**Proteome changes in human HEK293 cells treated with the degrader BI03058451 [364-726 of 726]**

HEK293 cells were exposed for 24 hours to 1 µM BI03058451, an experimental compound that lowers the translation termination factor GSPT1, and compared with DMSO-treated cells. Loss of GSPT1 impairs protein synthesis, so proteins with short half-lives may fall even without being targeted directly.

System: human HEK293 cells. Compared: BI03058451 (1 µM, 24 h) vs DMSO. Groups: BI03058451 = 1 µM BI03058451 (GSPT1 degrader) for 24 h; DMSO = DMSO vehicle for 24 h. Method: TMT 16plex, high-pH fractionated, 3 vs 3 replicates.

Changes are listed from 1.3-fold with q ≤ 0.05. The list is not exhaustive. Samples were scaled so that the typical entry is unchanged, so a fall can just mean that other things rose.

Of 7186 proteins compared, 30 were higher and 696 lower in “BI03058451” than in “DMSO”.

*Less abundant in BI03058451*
{"Gene name": "PLD3", "Fold": "1.6-fold", "q": 0.0006}
{"Gene name": "GRPEL2", "Fold": "1.6-fold", "q": 0.0003}
{"Gene name": "NUF2", "Fold": "1.6-fold", "q": "2e-05"}
{"Gene name": "B4GAT1", "Fold": "1.6-fold", "q": "4e-05"}
{"Gene name": "CEP76", "Fold": "1.6-fold", "q": "9e-05"}
{"Gene name": "TRIM11", "Fold": "1.6-fold", "q": "9e-05"}
{"Gene name": "FAR2", "Fold": "1.6-fold", "q": 0.0002}
{"Gene name": "LIPA", "Fold": "1.6-fold", "q": 0.02}
{"Gene name": "GABARAPL2", "Fold": "1.6-fold", "q": 0.0002}
{"Gene name": "NUSAP1", "Fold": "1.6-fold", "q": "2e-05"}
{"Gene name": "MMP15", "Fold": "1.6-fold", "q": 0.0005}
{"Gene name": "KANK2", "Fold": "1.6-fold", "q": 0.0004}
{"Gene name": "HLTF", "Fold": "1.6-fold", "q": "2e-05"}
{"Gene name": "SKA2", "Fold": "1.6-fold", "q": 0.0002}
{"Gene name": "PPP2R1B", "Fold": "1.6-fold", "q": "3e-05"}
{"Gene name": "TXNDC15", "Fold": "1.6-fold", "q": 0.0001}
{"Gene name": "INCENP", "Fold": "1.6-fold", "q": 0.0006}
{"Gene name": "GNG5", "Fold": "1.6-fold", "q": 0.003}
{"Gene name": "SPPL2B", "Fold": "1.6-fold", "q": "7e-05"}
{"Gene name": "MEX3C/MEX3B", "Fold": "1.6-fold", "q": "7e-05"}
{"Gene name": "HTRA1", "Fold": "1.6-fold", "q": 0.006}
{"Gene name": "ANKRD52", "Fold": "1.6-fold", "q": 0.0001}
{"Gene name": "TIMELESS", "Fold": "1.6-fold", "q": "9e-05"}
{"Gene name": "TTC38", "Fold": "1.6-fold", "q": 0.0002}
{"Gene name": "C5orf22", "Fold": "1.6-fold", "q": 0.0008}
{"Gene name": "PLOD2", "Fold": "1.6-fold", "q": "2e-05"}
{"Gene name": "SCD5", "Fold": "1.6-fold", "q": 0.0003}
{"Gene name": "SPAG5", "Fold": "1.6-fold", "q": "2e-05"}
{"Gene name": "STK17B", "Fold": "1.6-fold", "q": 0.001}
{"Gene name": "ARL5B", "Fold": "1.6-fold", "q": 0.0003}
{"Gene name": "KDM4A", "Fold": "1.6-fold", "q": 0.0002}
{"Gene name": "CCNA2", "Fold": "1.6-fold", "q": 0.0003}
{"Gene name": "CENPE", "Fold": "1.5-fold", "q": 0.0006}
{"Gene name": "HSPB1", "Fold": "1.5-fold", "q": 0.04}
{"Gene name": "CIR1", "Fold": "1.5-fold", "q": 0.0003}
{"Gene name": "SIMC1", "Fold": "1.5-fold", "q": "4e-05"}
{"Gene name": "TGFBR1", "Fold": "1.5-fold", "q": 0.0003}
{"Gene name": "JPT1", "Fold": "1.5-fold", "q": 0.0002}
{"Gene name": "MAP9", "Fold": "1.5-fold", "q": "8e-05"}
{"Gene name": "VANGL1", "Fold": "1.5-fold", "q": 0.0004}
{"Gene name": "KIF18A", "Fold": "1.5-fold", "q": 0.0004}
{"Gene name": "NSD2", "Fold": "1.5-fold", "q": "6e-05"}
{"Gene name": "SPDL1", "Fold": "1.5-fold", "q": "6e-05"}
{"Gene name": "DNAJC12", "Fold": "1.5-fold", "q": "3e-05"}
{"Gene name": "MGRN1", "Fold": "1.5-fold", "q": 0.0001}
{"Gene name": "USP1", "Fold": "1.5-fold", "q": 0.0007}
{"Gene name": "GSTA4", "Fold": "1.5-fold", "q": 0.0004}
{"Gene name": "MAD2L2", "Fold": "1.5-fold", "q": 0.0005}
{"Gene name": "CASP2", "Fold": "1.5-fold", "q": "9e-05"}
{"Gene name": "SEC62", "Fold": "1.5-fold", "q": "3e-05"}
{"Gene name": "OCIAD1", "Fold": "1.5-fold", "q": "3e-05"}
{"Gene name": "TMEM9", "Fold": "1.5-fold", "q": 0.005}
{"Gene name": "SKA1", "Fold": "1.5-fold", "q": 0.0001}
{"Gene name": "GPRASP2", "Fold": "1.5-fold", "q": "7e-05"}
{"Gene name": "TRIM37", "Fold": "1.5-fold", "q": 0.0001}
{"Gene name": "FAM204A", "Fold": "1.5-fold", "q": 0.002}
{"Gene name": "WDTC1", "Fold": "1.5-fold", "q": "9e-05"}
{"Gene name": "LCA5", "Fold": "1.5-fold", "q": 0.0004}
{"Gene name": "BRD2", "Fold": "1.5-fold", "q": "3e-05"}
{"Gene name": "SDF4", "Fold": "1.5-fold", "q": 0.004}
{"Gene name": "FPGS", "Fold": "1.5-fold", "q": "6e-05"}
{"Gene name": "TELO2", "Fold": "1.5-fold", "q": "3e-05"}
{"Gene name": "LAMB1", "Fold": "1.5-fold", "q": 0.0004}
{"Gene name": "TRIM5", "Fold": "1.5-fold", "q": 0.002}
{"Gene name": "PDCL", "Fold": "1.5-fold", "q": "3e-05"}
{"Gene name": "TRIM27", "Fold": "1.5-fold", "q": 0.0007}
{"Gene name": "SSNA1", "Fold": "1.5-fold", "q": 0.02}
{"Gene name": "ARMCX3", "Fold": "1.5-fold", "q": "7e-05"}
{"Gene name": "DLGAP5", "Fold": "1.5-fold", "q": 0.001}
{"Gene name": "CDCA8", "Fold": "1.5-fold", "q": 0.0009}
{"Gene name": "FDX1", "Fold": "1.5-fold", "q": 0.0003}
{"Gene name": "FBXO22", "Fold": "1.5-fold", "q": "3e-05"}
{"Gene name": "MAN1A1", "Fold": "1.5-fold", "q": 0.0003}
{"Gene name": "EIF1", "Fold": "1.5-fold", "q": "8e-05"}
{"Gene name": "ATRAID", "Fold": "1.5-fold", "q": 0.0001}
{"Gene name": "KIF20A", "Fold": "1.5-fold", "q": "4e-05"}
{"Gene name": "CENPK", "Fold": "1.5-fold", "q": 0.0008}
{"Gene name": "CDK6", "Fold": "1.5-fold", "q": 0.0001}
{"Gene name": "ANKRD46", "Fold": "1.5-fold", "q": 0.004}
{"Gene name": "PATZ1", "Fold": "1.5-fold", "q": 0.004}
{"Gene name": "RRM2", "Fold": "1.5-fold", "q": "3e-05"}
{"Gene name": "PTDSS1", "Fold": "1.5-fold", "q": 0.0004}
{"Gene name": "KDM3B", "Fold": "1.5-fold", "q": "4e-05"}
{"Gene name": "DHPS", "Fold": "1.5-fold", "q": "5e-05"}
{"Gene name": "FLCN", "Fold": "1.5-fold", "q": 0.0008}
{"Gene name": "TMUB2", "Fold": "1.5-fold", "q": 0.0006}
{"Gene name": "CNOT8", "Fold": "1.5-fold", "q": 0.0003}
{"Gene name": "ZBTB33", "Fold": "1.5-fold", "q": "6e-05"}
{"Gene name": "RPUSD4", "Fold": "1.5-fold", "q": 0.0003}
{"Gene name": "RBM41", "Fold": "1.5-fold", "q": 0.0005}
{"Gene name": "MAGED2", "Fold": "1.5-fold", "q": 0.004}
{"Gene name": "GSE1", "Fold": "1.5-fold", "q": 0.0005}
{"Gene name": "FAM83G", "Fold": "1.5-fold", "q": 0.0004}
{"Gene name": "STK35", "Fold": "1.5-fold", "q": 0.0001}
{"Gene name": "FEM1B", "Fold": "1.5-fold", "q": 0.0003}
{"Gene name": "SMAD5", "Fold": "1.5-fold", "q": "4e-05"}
{"Gene name": "MAP7D3", "Fold": "1.5-fold", "q": "4e-05"}
{"Gene name": "COL14A1", "Fold": "1.5-fold", "q": 0.009}
{"Gene name": "OCIAD2", "Fold": "1.5-fold", "q": 0.004}
{"Gene name": "C16orf87", "Fold": "1.5-fold", "q": 0.0002}
{"Gene name": "YIPF4", "Fold": "1.5-fold", "q": 0.0003}
{"Gene name": "YAE1", "Fold": "1.5-fold", "q": 0.0001}
{"Gene name": "STON1", "Fold": "1.5-fold", "q": 0.002}
{"Gene name": "RRP36", "Fold": "1.5-fold", "q": 0.0003}
{"Gene name": "SUPT7L", "Fold": "1.5-fold", "q": 0.0002}
{"Gene name": "SERINC1", "Fold": "1.5-fold", "q": 0.0002}
{"Gene name": "PCGF1", "Fold": "1.5-fold", "q": "7e-05"}
{"Gene name": "PCSK6", "Fold": "1.5-fold", "q": 0.003}
{"Gene name": "CDR2L", "Fold": "1.5-fold", "q": 0.0003}
{"Gene name": "SGO2", "Fold": "1.5-fold", "q": 0.0001}
{"Gene name": "KPNA2", "Fold": "1.5-fold", "q": 0.0004}
{"Gene name": "NYNRIN", "Fold": "1.5-fold", "q": 0.002}
{"Gene name": "TGIF1", "Fold": "1.5-fold", "q": 0.0006}
{"Gene name": "C15orf40", "Fold": "1.5-fold", "q": 0.0009}
{"Gene name": "RNASEH1", "Fold": "1.5-fold", "q": 0.0002}
{"Gene name": "E2F4", "Fold": "1.5-fold", "q": "9e-05"}
{"Gene name": "C18orf32", "Fold": "1.5-fold", "q": 0.005}
{"Gene name": "COL6A1", "Fold": "1.5-fold", "q": 0.008}
{"Gene name": "KCT2", "Fold": "1.5-fold", "q": 0.0003}
{"Gene name": "HOXD11", "Fold": "1.5-fold", "q": 0.01}
{"Gene name": "TOMM5", "Fold": "1.5-fold", "q": 0.005}
{"Gene name": "COL4A2", "Fold": "1.5-fold", "q": 0.002}
{"Gene name": "ANKRD40", "Fold": "1.5-fold", "q": 0.002}
{"Gene name": "IMPA2/MOS", "Fold": "1.5-fold", "q": 0.0002}
{"Gene name": "HOXB9", "Fold": "1.5-fold", "q": 0.01}
{"Gene name": "TENT2", "Fold": "1.5-fold", "q": 0.0009}
{"Gene name": "HID1", "Fold": "1.5-fold", "q": 0.0001}
{"Gene name": "ATAD5", "Fold": "1.5-fold", "q": "5e-05"}
{"Gene name": "ARV1", "Fold": "1.5-fold", "q": 0.0004}
{"Gene name": "FRMD6", "Fold": "1.5-fold", "q": 0.0002}
{"Gene name": "RNF167", "Fold": "1.4-fold", "q": "8e-05"}
{"Gene name": "NOP53", "Fold": "1.4-fold", "q": "5e-05"}
{"Gene name": "BRCA1", "Fold": "1.4-fold", "q": "5e-05"}
{"Gene name": "TMEM126B", "Fold": "1.4-fold", "q": 0.01}
{"Gene name": "SCHIP1/IQCJ-SCHIP1", "Fold": "1.4-fold", "q": 0.0002}
{"Gene name": "SSX2IP", "Fold": "1.4-fold", "q": 0.0004}
{"Gene name": "LAMA4", "Fold": "1.4-fold", "q": 0.0005}
{"Gene name": "GGNBP2", "Fold": "1.4-fold", "q": 0.001}
{"Gene name": "CD55", "Fold": "1.4-fold", "q": 0.03}
{"Gene name": "UCK2", "Fold": "1.4-fold", "q": "9e-05"}
{"Gene name": "CKAP2L", "Fold": "1.4-fold", "q": 0.0006}
{"Gene name": "CDC25C", "Fold": "1.4-fold", "q": 0.0001}
{"Gene name": "EPHA4", "Fold": "1.4-fold", "q": 0.007}
{"Gene name": "MTFR1L", "Fold": "1.4-fold", "q": 0.004}
{"Gene name": "EEF2K", "Fold": "1.4-fold", "q": 0.007}
{"Gene name": "OFD1", "Fold": "1.4-fold", "q": "7e-05"}
{"Gene name": "ATF2/ATF7", "Fold": "1.4-fold", "q": 0.0001}
{"Gene name": "MICA", "Fold": "1.4-fold", "q": 0.004}
{"Gene name": "STEEP1", "Fold": "1.4-fold", "q": "6e-05"}
{"Gene name": "HMMR", "Fold": "1.4-fold", "q": 0.01}
{"Gene name": "SPC25", "Fold": "1.4-fold", "q": 0.0003}
{"Gene name": "ULBP1", "Fold": "1.4-fold", "q": 0.01}
{"Gene name": "PTGFRN", "Fold": "1.4-fold", "q": "6e-05"}
{"Gene name": "CENPU", "Fold": "1.4-fold", "q": 0.0002}
{"Gene name": "AMZ2", "Fold": "1.4-fold", "q": 0.0001}
{"Gene name": "UBE2E1", "Fold": "1.4-fold", "q": 0.001}
{"Gene name": "PLEKHG1", "Fold": "1.4-fold", "q": 0.02}
{"Gene name": "TCF25", "Fold": "1.4-fold", "q": 0.0006}
{"Gene name": "DONSON", "Fold": "1.4-fold", "q": 0.0002}
{"Gene name": "ATP13A3", "Fold": "1.4-fold", "q": 0.009}
{"Gene name": "MPG", "Fold": "1.4-fold", "q": "7e-05"}
{"Gene name": "DSN1", "Fold": "1.4-fold", "q": "8e-05"}
{"Gene name": "COX6B1", "Fold": "1.4-fold", "q": 0.0009}
{"Gene name": "ZMYND11", "Fold": "1.4-fold", "q": 0.0005}
{"Gene name": "SQLE", "Fold": "1.4-fold", "q": 0.0002}
{"Gene name": "COX5B", "Fold": "1.4-fold", "q": 0.03}
{"Gene name": "FARP2", "Fold": "1.4-fold", "q": "7e-05"}
{"Gene name": "MND1", "Fold": "1.4-fold", "q": 0.001}
{"Gene name": "NARF", "Fold": "1.4-fold", "q": "8e-05"}
{"Gene name": "DHFR", "Fold": "1.4-fold", "q": 0.0002}
{"Gene name": "SKP1", "Fold": "1.4-fold", "q": 0.002}
{"Gene name": "GLRX2", "Fold": "1.4-fold", "q": 0.0002}
{"Gene name": "CEP78", "Fold": "1.4-fold", "q": 0.0005}
{"Gene name": "NACC1", "Fold": "1.4-fold", "q": "8e-05"}
{"Gene name": "PPIL2", "Fold": "1.4-fold", "q": "7e-05"}
{"Gene name": "EDEM3", "Fold": "1.4-fold", "q": 0.0003}
{"Gene name": "DLG5", "Fold": "1.4-fold", "q": 0.0001}
{"Gene name": "USP11", "Fold": "1.4-fold", "q": 0.0005}
{"Gene name": "LONRF2", "Fold": "1.4-fold", "q": 0.0009}
{"Gene name": "CD151", "Fold": "1.4-fold", "q": 0.004}
{"Gene name": "SMYD3", "Fold": "1.4-fold", "q": 0.002}
{"Gene name": "DNASE2", "Fold": "1.4-fold", "q": 0.0002}
{"Gene name": "CHD6", "Fold": "1.4-fold", "q": 0.02}
{"Gene name": "ANKMY2", "Fold": "1.4-fold", "q": 0.02}
{"Gene name": "DDX11", "Fold": "1.4-fold", "q": 0.0004}
{"Gene name": "NCOA1", "Fold": "1.4-fold", "q": 0.007}
{"Gene name": "SOX4/SOX12", "Fold": "1.4-fold", "q": 0.0004}
{"Gene name": "MSMO1", "Fold": "1.4-fold", "q": "8e-05"}
{"Gene name": "UBR2", "Fold": "1.4-fold", "q": "8e-05"}
{"Gene name": "ESS2", "Fold": "1.4-fold", "q": "8e-05"}
{"Gene name": "MED27", "Fold": "1.4-fold", "q": "7e-05"}
{"Gene name": "NDUFB11", "Fold": "1.4-fold", "q": 0.002}
{"Gene name": "ISCU", "Fold": "1.4-fold", "q": 0.0005}
{"Gene name": "NCBP2AS2", "Fold": "1.4-fold", "q": 0.001}
{"Gene name": "SCAPER", "Fold": "1.4-fold", "q": "9e-05"}
{"Gene name": "IPO8", "Fold": "1.4-fold", "q": "8e-05"}
{"Gene name": "EDF1", "Fold": "1.4-fold", "q": 0.002}
{"Gene name": "ALKBH6", "Fold": "1.4-fold", "q": 0.0001}
{"Gene name": "ARNT", "Fold": "1.4-fold", "q": 0.0006}
{"Gene name": "FDFT1", "Fold": "1.4-fold", "q": 0.0001}
{"Gene name": "ING4", "Fold": "1.4-fold", "q": 0.001}
{"Gene name": "SALL2", "Fold": "1.4-fold", "q": 0.005}
{"Gene name": "HIGD2A", "Fold": "1.4-fold", "q": 0.001}
{"Gene name": "OS9", "Fold": "1.4-fold", "q": 0.0001}
{"Gene name": "PEX11A", "Fold": "1.4-fold", "q": 0.001}
{"Gene name": "PNKD", "Fold": "1.4-fold", "q": 0.005}
{"Gene name": "CHST14", "Fold": "1.4-fold", "q": 0.001}
{"Gene name": "STXBP4", "Fold": "1.4-fold", "q": 0.0002}
{"Gene name": "TWSG1", "Fold": "1.4-fold", "q": 0.008}
{"Gene name": "SENP6", "Fold": "1.4-fold", "q": 0.002}
{"Gene name": "MTFR1", "Fold": "1.4-fold", "q": 0.001}
{"Gene name": "PRCP", "Fold": "1.4-fold", "q": 0.002}
{"Gene name": "TMOD1", "Fold": "1.4-fold", "q": 0.0001}
{"Gene name": "CD99", "Fold": "1.4-fold", "q": 0.009}
{"Gene name": "KIF20B", "Fold": "1.4-fold", "q": "9e-05"}
{"Gene name": "SMAD3", "Fold": "1.4-fold", "q": 0.004}
{"Gene name": "POLR2D", "Fold": "1.4-fold", "q": 0.0004}
{"Gene name": "CPTP", "Fold": "1.4-fold", "q": 0.002}
{"Gene name": "ADGRG6", "Fold": "1.4-fold", "q": 0.001}
{"Gene name": "WASHC3", "Fold": "1.4-fold", "q": 0.0005}
{"Gene name": "RAD51C", "Fold": "1.4-fold", "q": 0.0004}
{"Gene name": "BCAM", "Fold": "1.4-fold", "q": 0.006}
{"Gene name": "ITGAV", "Fold": "1.4-fold", "q": 0.01}
{"Gene name": "LTV1", "Fold": "1.4-fold", "q": 0.001}
{"Gene name": "LRPAP1", "Fold": "1.4-fold", "q": 0.0005}
{"Gene name": "OMA1", "Fold": "1.4-fold", "q": 0.007}
{"Gene name": "CDCA2", "Fold": "1.4-fold", "q": 0.0008}
{"Gene name": "FOXRED2", "Fold": "1.4-fold", "q": 0.0004}
{"Gene name": "GDAP2", "Fold": "1.4-fold", "q": 0.0002}
{"Gene name": "RNF5", "Fold": "1.4-fold", "q": 0.002}
{"Gene name": "CDK1", "Fold": "1.4-fold", "q": 0.0001}
{"Gene name": "TAF1B", "Fold": "1.4-fold", "q": 0.001}
{"Gene name": "RXRB", "Fold": "1.4-fold", "q": 0.0005}
{"Gene name": "PCM1", "Fold": "1.4-fold", "q": 0.0003}
{"Gene name": "SENP2", "Fold": "1.4-fold", "q": 0.004}
{"Gene name": "LONP2", "Fold": "1.4-fold", "q": 0.0004}
{"Gene name": "C1orf198", "Fold": "1.4-fold", "q": 0.0001}
{"Gene name": "NUS1", "Fold": "1.4-fold", "q": 0.001}
{"Gene name": "DAAM1", "Fold": "1.4-fold", "q": 0.02}
{"Gene name": "DCAF8", "Fold": "1.4-fold", "q": "9e-05"}
{"Gene name": "KIF18B", "Fold": "1.4-fold", "q": 0.0004}
{"Gene name": "YIPF3", "Fold": "1.4-fold", "q": 0.0004}
{"Gene name": "DERPC", "Fold": "1.4-fold", "q": 0.0009}
{"Gene name": "PIN4", "Fold": "1.4-fold", "q": 0.009}
{"Gene name": "MED12", "Fold": "1.4-fold", "q": 0.0001}
{"Gene name": "LGALS3BP", "Fold": "1.4-fold", "q": 0.01}
{"Gene name": "ZNF644", "Fold": "1.4-fold", "q": 0.0002}
{"Gene name": "DSC2", "Fold": "1.4-fold", "q": 0.0003}
{"Gene name": "MRTFA", "Fold": "1.4-fold", "q": 0.0005}
{"Gene name": "IFT20", "Fold": "1.4-fold", "q": 0.02}
{"Gene name": "UHRF1", "Fold": "1.4-fold", "q": 0.0008}
{"Gene name": "BRWD1", "Fold": "1.4-fold", "q": 0.0008}
{"Gene name": "FOXO3", "Fold": "1.4-fold", "q": 0.002}
{"Gene name": "CHD8", "Fold": "1.4-fold", "q": 0.0001}
{"Gene name": "SKA3", "Fold": "1.4-fold", "q": 0.0003}
{"Gene name": "MNAT1", "Fold": "1.4-fold", "q": 0.0002}
{"Gene name": "UBE2R2", "Fold": "1.4-fold", "q": 0.0003}
{"Gene name": "TRIM24", "Fold": "1.4-fold", "q": 0.0004}
{"Gene name": "ULBP3", "Fold": "1.4-fold", "q": 0.0004}
{"Gene name": "C19orf53", "Fold": "1.4-fold", "q": 0.0003}
{"Gene name": "ECD", "Fold": "1.4-fold", "q": 0.0009}
{"Gene name": "CDK2AP1/CDK2AP2", "Fold": "1.4-fold", "q": 0.004}
{"Gene name": "LIMD2", "Fold": "1.4-fold", "q": 0.006}
{"Gene name": "IFFO1/IFFO2", "Fold": "1.3-fold", "q": 0.01}
{"Gene name": "ATRN", "Fold": "1.3-fold", "q": 0.0003}
{"Gene name": "RADX", "Fold": "1.3-fold", "q": 0.005}
{"Gene name": "SELENOK", "Fold": "1.3-fold", "q": 0.004}
{"Gene name": "POLR2J/POLR2J3/POLR2J2", "Fold": "1.3-fold", "q": 0.0006}
{"Gene name": "GRB2", "Fold": "1.3-fold", "q": 0.0004}
{"Gene name": "BBS7", "Fold": "1.3-fold", "q": 0.0008}
{"Gene name": "EXT2", "Fold": "1.3-fold", "q": 0.002}
{"Gene name": "TTK", "Fold": "1.3-fold", "q": 0.0001}
{"Gene name": "NTN1", "Fold": "1.3-fold", "q": 0.01}
{"Gene name": "BORCS7", "Fold": "1.3-fold", "q": 0.003}
{"Gene name": "RACGAP1", "Fold": "1.3-fold", "q": 0.01}
{"Gene name": "TERF1", "Fold": "1.3-fold", "q": 0.0009}
{"Gene name": "PMM1", "Fold": "1.3-fold", "q": 0.0008}
{"Gene name": "SIKE1", "Fold": "1.3-fold", "q": 0.01}
{"Gene name": "CENPI", "Fold": "1.3-fold", "q": 0.0004}
{"Gene name": "TRIP11", "Fold": "1.3-fold", "q": 0.0001}
{"Gene name": "DNTTIP1", "Fold": "1.3-fold", "q": 0.0005}
{"Gene name": "RLF", "Fold": "1.3-fold", "q": 0.006}
{"Gene name": "ENY2", "Fold": "1.3-fold", "q": 0.0006}
{"Gene name": "CD81", "Fold": "1.3-fold", "q": 0.0002}
{"Gene name": "MKI67", "Fold": "1.3-fold", "q": 0.004}
{"Gene name": "SLC38A10", "Fold": "1.3-fold", "q": 0.0001}
{"Gene name": "MUL1", "Fold": "1.3-fold", "q": 0.0002}
{"Gene name": "SESTD1", "Fold": "1.3-fold", "q": 0.0008}
{"Gene name": "HERC5", "Fold": "1.3-fold", "q": 0.0002}
{"Gene name": "P3H2", "Fold": "1.3-fold", "q": 0.002}
{"Gene name": "CCNC", "Fold": "1.3-fold", "q": 0.005}
{"Gene name": "KNL1", "Fold": "1.3-fold", "q": 0.0004}
{"Gene name": "BCKDK", "Fold": "1.3-fold", "q": 0.002}
{"Gene name": "IRF2BP2", "Fold": "1.3-fold", "q": 0.0004}
{"Gene name": "SNAP29", "Fold": "1.3-fold", "q": 0.0002}
{"Gene name": "DDX56", "Fold": "1.3-fold", "q": 0.0001}
{"Gene name": "HMCES", "Fold": "1.3-fold", "q": 0.0008}
{"Gene name": "FBXO3", "Fold": "1.3-fold", "q": 0.0005}
{"Gene name": "CHP1", "Fold": "1.3-fold", "q": 0.0004}
{"Gene name": "RBBP4", "Fold": "1.3-fold", "q": 0.0002}
{"Gene name": "MOB1B/MOB1A", "Fold": "1.3-fold", "q": 0.0002}
{"Gene name": "ECE1", "Fold": "1.3-fold", "q": 0.001}
{"Gene name": "NR2F2/NR2F1", "Fold": "1.3-fold", "q": 0.006}
{"Gene name": "HDAC2", "Fold": "1.3-fold", "q": 0.002}
{"Gene name": "ADAM17", "Fold": "1.3-fold", "q": 0.0005}
{"Gene name": "LSM3", "Fold": "1.3-fold", "q": 0.02}
{"Gene name": "GTF2B", "Fold": "1.3-fold", "q": 0.0002}
{"Gene name": "STOM", "Fold": "1.3-fold", "q": 0.002}
{"Gene name": "MSL3", "Fold": "1.3-fold", "q": 0.001}
{"Gene name": "FHOD3", "Fold": "1.3-fold", "q": 0.01}
{"Gene name": "MOXD1", "Fold": "1.3-fold", "q": 0.0004}
{"Gene name": "NDE1", "Fold": "1.3-fold", "q": 0.0002}
{"Gene name": "CDK5RAP1", "Fold": "1.3-fold", "q": 0.001}
{"Gene name": "ACTR6", "Fold": "1.3-fold", "q": 0.0002}
{"Gene name": "GATAD2B", "Fold": "1.3-fold", "q": 0.0002}
{"Gene name": "EEF2", "Fold": "1.3-fold", "q": 0.0002}
{"Gene name": "TLE5", "Fold": "1.3-fold", "q": 0.008}
{"Gene name": "TMEM263", "Fold": "1.3-fold", "q": 0.001}
{"Gene name": "SESN2", "Fold": "1.3-fold", "q": 0.0005}
{"Gene name": "ESPL1", "Fold": "1.3-fold", "q": 0.0002}
{"Gene name": "SMARCAL1", "Fold": "1.3-fold", "q": 0.003}
{"Gene name": "MELTF", "Fold": "1.3-fold", "q": 0.03}
{"Gene name": "PAPOLG", "Fold": "1.3-fold", "q": 0.0003}
{"Gene name": "FZD2", "Fold": "1.3-fold", "q": 0.001}
{"Gene name": "BCORL1", "Fold": "1.3-fold", "q": 0.0004}
{"Gene name": "BCL9", "Fold": "1.3-fold", "q": 0.0007}
{"Gene name": "AFF4", "Fold": "1.3-fold", "q": 0.0004}
{"Gene name": "MLLT3", "Fold": "1.3-fold", "q": 0.0002}
{"Gene name": "SLC6A15", "Fold": "1.3-fold", "q": 0.0002}
{"Gene name": "RPP25L", "Fold": "1.3-fold", "q": 0.0005}
{"Gene name": "RANGAP1", "Fold": "1.3-fold", "q": 0.0004}
{"Gene name": "P3H4", "Fold": "1.3-fold", "q": 0.0009}
{"Gene name": "FNDC3B", "Fold": "1.3-fold", "q": 0.01}
{"Gene name": "FAM234A", "Fold": "1.3-fold", "q": 0.001}
{"Gene name": "AUTS2", "Fold": "1.3-fold", "q": 0.004}
{"Gene name": "NUP188", "Fold": "1.3-fold", "q": 0.0002}
{"Gene name": "SELENOS", "Fold": "1.3-fold", "q": 0.002}
{"Gene name": "POT1", "Fold": "1.3-fold", "q": 0.002}
{"Gene name": "AKT2", "Fold": "1.3-fold", "q": 0.0002}
{"Gene name": "FIRRM", "Fold": "1.3-fold", "q": 0.0003}
{"Gene name": "POLR2G", "Fold": "1.3-fold", "q": 0.0002}
{"Gene name": "KIF22", "Fold": "1.3-fold", "q": 0.0002}
{"Gene name": "WDR76", "Fold": "1.3-fold", "q": 0.0003}
{"Gene name": "ZNF385A", "Fold": "1.3-fold", "q": 0.002}
{"Gene name": "RPS11", "Fold": "1.3-fold", "q": 0.001}
{"Gene name": "AKAP11", "Fold": "1.3-fold", "q": 0.0002}
{"Gene name": "HJURP", "Fold": "1.3-fold", "q": 0.0004}
{"Gene name": "SIN3B", "Fold": "1.3-fold", "q": 0.0005}
{"Gene name": "MIF4GD", "Fold": "1.3-fold", "q": 0.003}
{"Gene name": "CADM4", "Fold": "1.3-fold", "q": 0.0009}
{"Gene name": "MIS12", "Fold": "1.3-fold", "q": 0.0005}
{"Gene name": "YME1L1", "Fold": "1.3-fold", "q": 0.0002}
{"Gene name": "BUD23", "Fold": "1.3-fold", "q": 0.001}
{"Gene name": "REEP1", "Fold": "1.3-fold", "q": 0.006}
{"Gene name": "AHR", "Fold": "1.3-fold", "q": 0.01}
{"Gene name": "SETD7", "Fold": "1.3-fold", "q": 0.0003}
{"Gene name": "GTF2H2C/GTF2H2", "Fold": "1.3-fold", "q": 0.002}
{"Gene name": "ZMAT2", "Fold": "1.3-fold", "q": 0.002}
{"Gene name": "RFLNB", "Fold": "1.3-fold", "q": 0.001}
{"Gene name": "NSA2", "Fold": "1.3-fold", "q": 0.0007}
{"Gene name": "CETN2", "Fold": "1.3-fold", "q": 0.0007}
{"Gene name": "SLC29A1", "Fold": "1.3-fold", "q": 0.008}
{"Gene name": "TP73", "Fold": "1.3-fold", "q": 0.01}